== Protein abundance in young internode 5 of 4-month-old sugarcane culms (rows 1–250 of 1504) ==

Internode 5, counted from the top of the main stem, was collected from greenhouse-grown plants of the commercial sugarcane hybrid cultivar SP80-3280 at four months of age. At this stage the internode is still young and elongating, before the large build-up of stored sucrose seen in older internodes. The internodes were peeled, and proteins were extracted from the whole tissue. Amounts were estimated by label-free data-independent mass spectrometry against a spiked rabbit phosphorylase standard, with identifications matched to sugarcane expressed-sequence contigs.

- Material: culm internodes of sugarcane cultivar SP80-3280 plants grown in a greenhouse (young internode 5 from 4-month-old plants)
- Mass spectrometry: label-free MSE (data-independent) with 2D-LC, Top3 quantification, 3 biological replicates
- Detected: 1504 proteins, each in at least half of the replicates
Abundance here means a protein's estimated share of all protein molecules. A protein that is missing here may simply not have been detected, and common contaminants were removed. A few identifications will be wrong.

1. sucrose synthase 2 (SCCCRZ1002G07)  1.4%
2. 5 methyltetrahydropteroyltriglutamate homocysteine expressed (SCCCRZ2C03A09)  1.1%
3. udp glucose 6 expressed (SCQGLR1019G02)  0.83%
4. elongation factor 2 (SCCCLR1072F05)  0.82%
5. substrate binding domain containing expressed (SCCCRZ2001D09)  0.76%
6. glyceraldehyde 3 phosphate dehydrogenase (SCCCCL3001G02)  0.7%
7. apx1 cytosolic ascorbate peroxidase (SCRURT3064F04)  0.64%
8. fructokinase 2 (SCJLRZ1021E10)  0.62%
9. r40c1 protein rice (SCCCLR2001A08)  0.62%
10. bisphosphoglycerate independent phosphoglycerate mutase (SCJFLR1013B03)  0.61%
11. dnak type molecular chaperone hsp70 rice (SCCCRZ1002G01)  0.61%
12. beta tubulin 4 (SCJLLR1054B02)  0.57%
13. acoc orysj ame full aconitate cytoplasmic short aconitase ame full citrate hydro lyase (SCCCCL3001A05)  0.56%
14. fructokinase 2 (SCCCCL3120B01)  0.55%
15. phenylalanine ammonia lyase (SCJLRT1013C01)  0.54%
16. peroxidase atp6a (SCCCLR1C05G08)  0.53%
17. caffeic acid 3 o methyltransferase (SCRFLR1012F12)  0.53%
18. malate cytoplasmic (SCCCLR1024D03)  0.53%
19. peptidyl prolyl cis trans isomerase (SCCCLR2001G06)  0.52%
20. unknown Zea mays (SCCCRZ1002F06)  0.51%
21. beta tubulin r2242 (SCJFRZ1006E06)  0.49%
22. vegetative storage protein pni288 (SCEQLB1067F01)  0.46%
23. atp synthase beta chain (SCCCRZ2001D06)  0.44%
24. glutathione s transferase (SCVPLR2012H12)  0.44%
25. ricin agglutinin family protein (SCCCST1005A11)  0.44%
26. phosphoglycerate kinase (SCCCRZ1001C05)  0.44%
27. alpha glucan protein synthase (SCAGLR1021B05)  0.44%
28. fructose bisphosphate aldolase cytoplasmic isozyme (SCCCRZ2001F03)  0.43%
29. aconitate cytoplasmic (SCCCLR1065F02)  0.42%
30. atpase subunit 1 (SCCCLB1004B02)  0.42%
31. drepp2 protein (SCCCLR1079C11)  0.42%
32. triosephosphate cytosolic (SCCCRZ1001B08)  0.42%
33. glyceraldehyde 3 phosphate dehydrogenase (SCCCLR1072B04)  0.41%, detected in 2 of 3
34. udp glucose pyrophosphorylase (SCQGLR1062D04)  0.41%
35. usp family protein (SCCCRZ2001C11)  0.4%
36. guanine nucleotide binding protein beta subunit like protein (SCACLR2007C03)  0.4%
37. glyceraldehyde 3 phosphate cytosolic 3 (SCCCLR1001E06)  0.39%
38. glutathione s c terminal domain containing protein (SCUTLR1037F10)  0.38%
39. tubulin alpha 1 chain (SCCCLR1C07G05)  0.38%
40. translational initiation factor eif 4a (SCCCLR1072G07)  0.38%
41. s adenosylmethionine synthetase 1 (SCUTLR1058B02)  0.38%
42. tubulin beta 6 chain (SCCCLR1068B06)  0.37%
43. apx2 cytosolic ascorbate peroxidase (SCAGLR1043C02)  0.37%
44. beta tubulin r2242 (SCCCRZ1002F11)  0.37%
45. 14 3 3 like protein gf14 6 (SCCCLR1022D05)  0.37%
46. ubiquitin conjugating enzyme (SCACLR2014E12)  0.36%
47. histone h3 (SCCCCL7C02A12)  0.35%
48. malate dehydrogenase (SCCCLR1067B04)  0.35%
49. serine carboxypeptidase precursor (SCCCLR1C01H05)  0.34%
50. wheat adenosylhomocysteinase like protein (SCCCLR1C04E01)  0.34%
51. peptidyl prolyl cis trans isomerase (SCCCLR2004F06)  0.34%
52. act1 orysj ame full actin 1 ame full 1 (SCRFLR1012H05)  0.33%
53. histone (SCSGFL5C05H11)  0.33%, detected in 2 of 3
54. elongation factor 1 alpha (SCCCCL3004F01.b)  0.33%, detected in 2 of 3
55. glutathione s transferase gstf2 (SCEPAM1018F06)  0.32%
56. vacuolar atpase b subunit (SCCCCL1001C10.b)  0.31%
57. tubulin alpha 3 chain (SCCCRZ2C03F12)  0.31%
58. hypothetical protein SORBIDRAFT 08g018710 Sorghum bicolor (SCCCCL3140H01)  0.31%
59. glutathione s transferase gstf2 (SCCCCL3002C09.b)  0.3%
60. nuclear transport factor 2 (SCCCLR1070G02)  0.3%
61. uncharacterized protein LOC100191561 Zea mays (SCCCRZ1001E09)  0.3%, detected in 2 of 3
62. atp synthase beta chain (SCCCRZ2002G01)  0.3%
63. tktc maize ame full chloroplastic short tk (SCCCCL3003A08.b)  0.3%
64. hypothetical protein SORBIDRAFT 01g004270 Sorghum bicolor (SCSGLR1084A12)  0.29%
65. adenosine kinase (SCCCLB1004H08)  0.28%
66. 14 3 3 like protein (SCCCRZ1001D02)  0.28%
67. pyrophosphate fructose 6 phosphate 1 phosphotransferase beta subunit (SCCCCL4011H08)  0.28%
68. elongation factor 1 alpha (SCVPLB1020E07)  0.28%
69. calmodulin (SCAGLR2011F07)  0.27%, detected in 2 of 3
70. salt tolerance expressed (SCJLRZ1024H09)  0.26%
71. profilin 2 (SCEQLR1007A06)  0.26%
72. s adenosylmethionine synthetase 1 (SCCCLR1001G06)  0.26%
73. glutathione s transferase 6 (SCQSLB1049C04)  0.26%
74. 40s ribosomal protein s3 (SCCCCL3001F09)  0.26%
75. serine hydroxymethyltransferase (SCCCLR1022F10)  0.25%
76. phenylalanine ammonia lyase (SCJFLR1017B11)  0.25%
77. elongation factor 1 gamma 3 (SCCCLR1048B12)  0.24%
78. protein usf (SCAGLR1064E01)  0.24%
79. cell division cycle protein expressed (SCCCRZ1003A10)  0.24%
80. adp ribosylation expressed (SCCCLR1C01G03)  0.24%, detected in 2 of 3
81. late embryogenesis abundant protein (SCCCRT1002F10)  0.23%
82. glutamine synthetase (SCJFLR1013F02)  0.23%
83. dhn2 like protein (SCCCLR1001F04)  0.23%
84. achain crystal structure of the sorghum bicolor dhurrinase 1 (SCCCLB1004E10)  0.23%
85. 60s acidic ribosomal protein p0 (SCACLR1036B11)  0.23%
86. histone h2a (SCCCRZ2002H03)  0.23%
87. drepp4 protein (SCEQLR1050H09)  0.22%
88. SCCCLR1075G03  0.22%
89. act3 orysj ame full actin 3 (SCCCRZ1002G03)  0.22%
90. polyphenol oxidase (SCEPAM1051D07)  0.22%
91. ran binding protein 1 (SCCCLR2002H12)  0.21%
92. phenylalanine ammonia lyase (SCCCLR1048D07)  0.21%
93. 14 3 3 like protein (SCCCLR1048F12)  0.21%
94. sucrose synthase (SCCCLR1001A05)  0.21%
95. dnak type molecular chaperone (SCJLLR1054F05)  0.21%
96. mitochondrial processing peptidase beta subunit (SCJLLR1054C07)  0.21%
97. actin expressed (SCCCLR1069D05)  0.21%
98. mitochondrial atp synthase precursor (SCEZLR1052F04)  0.2%
99. glutathione transferase iii (SCCCLR1001A07)  0.2%
100. translationally controlled tumor protein (SCCCLR2001G09)  0.2%, detected in 2 of 3
101. glucose 6 phosphate 1 cytoplasmic isoform (SCUTLR1037G10)  0.2%
102. polyphenol oxidase (SCEZLB1007D07)  0.19%
103. thioredoxin dependent peroxidase (SCCCRZ2C04F03)  0.19%
104. actin depolymerizing factor 3 (SCCCLR1001F01)  0.19%, detected in 2 of 3
105. udp glucose dehydrogenase (SCJFLR1013H10)  0.19%
106. peptidyl prolyl cis trans isomerase (SCCCRZ2002A08)  0.19%
107. sucrose synthase (SCEZLR1052C03)  0.19%
108. 60s ribosomal protein l7 2 (SCCCLR2002E05)  0.19%
109. fructose bisphosphate aldolase (SCCCCL3120C03)  0.19%
110. clh1 orysj ame full clathrin heavy chain 1 (SCCCRZ2002F04)  0.19%
111. 5 methyltetrahydropteroyltriglutamate homocysteine expressed (SCCCCL4015F02)  0.18%
112. tba3 horvu ame full tubulin alpha 3 chain (SCCCCL3001C07)  0.18%, detected in 2 of 3
113. protein disulfide isomerase (SCCCLR1048G04)  0.18%
114. 40s ribosomal protein s5 (SCCCCL3001E09.b)  0.18%
115. vacuolar proton atpase (SCAGLR1043D04)  0.18%
116. protein disulfide isomerase7 precursor (SCCCLR1C01A02)  0.18%
117. 23 kda polypeptide of photosystem ii (SCCCLR1C03B07)  0.18%
118. nadp specific isocitrate dehydrogenase (SCCCCL4017A09)  0.18%
119. triosephosphate isomerase (SCCCLR1048B08)  0.17%
120. unknown Zea mays (SCEPRZ1010G06)  0.17%
121. heat shock cognate 70 kda protein 4 like isoform 1 (SCCCCL3120G07)  0.17%
122. cbs domain protein (SCAGLR1043G12)  0.17%
123. skp1 like protein 1a (SCCCCL4015B08)  0.17%
124. cell division cycle protein expressed (SCVPLR1049C09)  0.17%
125. atp synthase gamma chain (SCJFLR1013C03)  0.16%
126. hypothetical protein SORBIDRAFT 07g005420 Sorghum bicolor (SCSGLR1045A10)  0.16%
127. gtp binding nuclear protein ran 3 like (SCEQRT2028E03)  0.16%
128. macrophage migration inhibitory factor (SCQSAM1032A01)  0.16%
129. poly binding protein (SCBGLR1023H10)  0.16%
130. aspartic proteinase (SCJFRZ2027C07)  0.16%
131. vacuolar atp synthase subunit g (SCBGLR1082H03)  0.15%
132. 40s ribosomal protein s15 (SCCCLR1079G05)  0.15%
133. hypothetical protein SORBIDRAFT 04g001720 Sorghum bicolor (SCQGLR1085E02)  0.15%
134. annexin p33 (SCCCLR2C03F11)  0.15%
135. cytoplasmic 2 (SCCCRZ1001D04)  0.15%
136. 40s ribosomal protein s14 (SCCCLR1C03A02)  0.15%
137. adp ribosylation factor 1 (SCCCLR1066D10)  0.15%
138. t complex protein 1 theta chain (SCCCLR2004H11)  0.15%
139. phospholipase d alpha 1 (SCAGLR1043E06)  0.15%
140. elongation factor 1 delta 1 (SCCCRZ2002D07)  0.15%
141. enolase 1 (SCJFLR1073H09)  0.15%
142. thioredoxin h type (SCCCLR2001H09)  0.15%
143. isopentenyl pyrophosphate dimethyllallyl pyrophosphate isomerase (SCRFLR1012E03)  0.15%
144. ima1b orysj ame full importin subunit alpha 1b (SCCCCL3003D06.b)  0.14%
145. acyl binding protein (SCBGLR1096F04)  0.14%
146. adenine phosphoribosyltransferase 1 (SCCCCL4002E08)  0.14%
147. phosphoserine aminotransferase (SCQSRT1035E10)  0.14%
148. 40s ribosomal protein s27a (SCEPRZ1010A10)  0.14%
149. spermidine synthase 1 (SCEZLB1010A03)  0.14%
150. thaumatin like cytokinin binding expressed (SCCCLR2003G06)  0.14%, detected in 2 of 3
151. histone h2a variant 3 (SCJLLR1101A02)  0.14%
152. tcp 1 cpn60 chaperonin family protein (SCVPLR2027C10)  0.14%
153. t complex protein 1 subunit beta (SCCCRZ1C01D04)  0.14%
154. hypothetical protein SORBIDRAFT 01g004270 Sorghum bicolor (SCCCCL4009G04)  0.14%
155. 40s ribosomal protein s20 (SCCCLR2001F07)  0.14%
156. d 3 phosphoglycerate dehydrogenase (SCCCLR2002G02)  0.14%
157. hypothetical protein SORBIDRAFT 03g008870 Sorghum bicolor (SCAGLR2011D03)  0.14%
158. ribulose bisphosphate carboxylase oxygenase large subunit (SCJFLR1073E09)  0.13%
159. hypothetical protein SORBIDRAFT 02g007220 Sorghum bicolor (SCRFLR2038B08)  0.13%
160. pyruvate decarboxylase (SCCCCL4011D12)  0.13%
161. eukaryotic initiation factor 4a (SCCCLR1C07G11)  0.13%
162. vacuolar proton atpase (SCJFLR1074G03)  0.13%
163. nucleoside diphosphate kinase 1 (SCQGAM2030C12)  0.13%
164. ubiquitin fold modifier 1 precursor (SCEQRZ3093C12)  0.13%
165. stem specific protein expressed (SCCCLR1024E09)  0.13%
166. 40s ribosomal protein s15a (SCMCST1058E10)  0.13%
167. heat shock protein 82 (SCJLLR1011E03)  0.13%
168. Glycogen phosphorylase, muscle form (PYGM)  0.13%
169. ubiquitin activating enzyme e1 expressed (SCCCLB1004H02)  0.13%
170. apx1 cytosolic ascorbate peroxidase (SCSGRT2066C02)  0.12%
171. transcription factor btf3 (SCAGLR2011E07)  0.12%
172. SCJFRZ2006H05  0.12%
173. methylenetetrahydrofolate expressed (SCEZRZ1012F05)  0.12%
174. usp family protein (SCCCLR1072E04)  0.12%
175. nascent polypeptide associated complex alpha subunit like protein (SCCCRZ1001E04)  0.12%
176. isoflavone reductase irl (SCVPLB1020E05)  0.12%
177. abscisic stress ripening protein 2 (SCCCRT2004B11)  0.12%, detected in 2 of 3
178. r40c1 protein rice (SCSGLR1084C03)  0.12%
179. thioredoxin h type (SCCCRZ2001C01)  0.12%
180. cytochrome b6 f complex iron sulfur subunit (SCQSLR1018H02)  0.12%
181. malate dehydrogenase (SCCCCL4004C11)  0.12%
182. bacterial induced peroxidase precursor (SCCCRT1001G12)  0.12%
183. uncharacterized protein LOC100276755 Zea mays (SCJFRT1060F07)  0.12%
184. monodehydroascorbate reductase (SCCCLR1079D10)  0.12%
185. alcohol dehydrogenase 1 (SCCCLR2001H05)  0.12%
186. succinate dehydrogenase flavoprotein precursor (SCRFLR1012B07)  0.12%
187. aldose reductase (SCCCLR2004B02)  0.12%
188. legumin like protein (SCEPAM2055H02)  0.12%
189. tubulin alpha 3 chain (SCCCRZ1002H03)  0.12%
190. loc100284565 precursor (SCEQRT1033D01)  0.12%
191. leucine aminopeptidase (SCEQRT1026G11)  0.12%
192. aquaporin pip1 2 (SCAGLR2033E03)  0.12%
193. aspartic proteinase nepenthesin 1 precursor (SCVPLR2012E01)  0.12%
194. eukaryotic translation initiation factor 5a expressed (SCCCRZ2C01B09)  0.12%
195. tubulin alpha 1 chain like (SCCCLR1048E07)  0.12%, detected in 2 of 3
196. pyruvate dehydrogenase e1 component alpha subunit (SCCCCL1002D10.b)  0.12%
197. 2 cys peroxiredoxin bas1 (SCJLLR1033F07)  0.12%
198. endo beta d glucanase precursor (SCCCLR2C01H02)  0.12%
199. clh1 orysj ame full clathrin heavy chain 1 (SCCCCL4014A03)  0.11%
200. polyphenol oxidase (SCVPLB1016F07)  0.11%
201. mitochondrial phosphate transporter (SCCCCL2001B10.b)  0.11%
202. 40s ribosomal protein s23 (SCCCLR2C03G12)  0.11%
203. eukaryotic translation initiation factor 5a2 (SCMCST1057B07)  0.11%
204. oxygen evolving enhancer protein 1 (SCCCLR1070D02)  0.11%
205. SCQGST3153H08  0.11%
206. probable 26s proteasome non atpase regulatory subunit 7 like (SCJFRZ2027F12)  0.11%
207. ankyrin repeat domain containing protein 2 (SCJFRZ2025G07)  0.11%
208. cml7 orysj ame full probable calcium binding protein cml7 ame full calmodulin like protein 7 (SCSGLR1045G11)  0.11%
209. superoxide dismutase 2 (SCCCLR2C03D05)  0.11%
210. ricin precursor (SCQGAM1046F06)  0.11%, detected in 2 of 3
211. 26s proteasome regulatory particle triple a atpase subunit4 (SCCCLR1022E06)  0.11%
212. annexin d4 like (SCJFRZ2015C05)  0.11%
213. peroxidase 72 precursor (SCEPRZ1011A06)  0.11%
214. ubiquitin like protein smt3 (SCCCLR1066C11)  0.11%, detected in 2 of 3
215. peptidyl prolyl isomerase (SCEQLB1067H09)  0.11%
216. peptidyl prolyl isomerase fkbp12 (SCJFRZ2015B06)  0.11%
217. chloride intracellular channel 6 (SCRURT2005F01)  0.11%
218. fructose bisphosphate aldolase (SCCCCL3005E06.b)  0.1%
219. annexin p35 (SCSBST3098G08)  0.1%
220. nascent polypeptide associated complex alpha subunit like protein (SCBGLR1047D05)  0.1%
221. t complex protein 1 subunit alpha (SCRLLR1038G11)  0.1%
222. nap16kda protein (SCCCRZ2002C05)  0.1%, detected in 2 of 3
223. formate dehydrogenase 1 (SCCCLR1C02A03)  0.1%
224. atp synthase delta chain (SCCCLR1001B07)  0.1%
225. tubulin beta 7 expressed (SCCCLR2C01A08)  0.1%
226. super oxide dismutase (SCCCLR1048A06)  0.1%
227. pyruvate cytosolic isozyme (SCCCRZ1002E05)  0.1%
228. 2 dehydro 3 deoxyphosphooctonate aldolase (SCCCCL3001G11.b)  0.1%
229. pyrophosphate fructose 6 phosphate 1 phosphotransferase alpha subunit (SCEQRT2027C10)  0.1%
230. hypothetical protein SORBIDRAFT 07g023850 Sorghum bicolor (SCJLLR1054G06)  0.099%
231. 60s ribosomal protein l12 (SCACLR2014B04)  0.099%
232. hypothetical protein SORBIDRAFT 07g025350 Sorghum bicolor (SCQGLR2025G06)  0.098%, detected in 2 of 3
233. 26s proteasome non atpase regulatory subunit 8 (SCQGLR1062E09)  0.098%
234. protein phosphatase 2a structural subunit (SCEPRZ1010A03)  0.098%
235. heat shock protein 90 (SCCCLR1075E09)  0.097%
236. profilin expressed (SCBFST3136C07)  0.097%
237. gtp binding protein sar1a (SCEQLR1050G03)  0.097%
238. fructose bisphosphate aldolase cytoplasmic isozyme (SCACSB1037G08)  0.097%
239. atp citrate synthase (SCVPLR2012F11)  0.096%
240. outer mitochondrial membrane protein porin (SCJFLR1074A12)  0.096%
241. thioredoxin m type (SCSGRT2062C02)  0.094%, detected in 2 of 3
242. nadh ubiquinone oxidoreductase 75 kda subunit (SCEPRZ3087H07)  0.094%
243. catalase isozyme b (SCCCCL3080H11)  0.093%
244. act2 orysi ame full actin 2 (SCQSLR1018C05)  0.093%
245. cytochrome c oxidase subunit vb precursor (SCQSLB1049A06)  0.093%
246. 40s ribosomal protein s2 (SCEPRZ1009G03)  0.091%, detected in 2 of 3
247. alpha 1 subunit of 20s proteasome (SCCCLR1001B04)  0.091%
248. eukaryotic translation initiation factor 5a (SCSFRT2072D02)  0.091%
249. eukaryotic translation initiation factor 5a2 (SCCCLR1070E06)  0.091%, detected in 2 of 3
250. atp citrate synthase beta chain protein 1 like (SCCCLR1C06C11)  0.091%

Sucrose synthase, which cleaves incoming sucrose into UDP-glucose and fructose, tops the list, and fructokinase, UDP-glucose pyrophosphorylase and a UDP-glucose dehydrogenase-like enzyme also rank high. Together these point to sucrose breakdown feeding glycolysis and cell-wall synthesis in the growing internode. Phenylalanine ammonia-lyase, caffeic acid O-methyltransferase and peroxidases are also prominent, in line with active lignification. Because sugarcane is a complex polyploid hybrid and identifications come from EST contigs, one enzyme often appears as several separate entries, such as the multiple tubulin, fructokinase and GAPDH rows. Values are each protein's share of the total measured protein, not absolute amounts.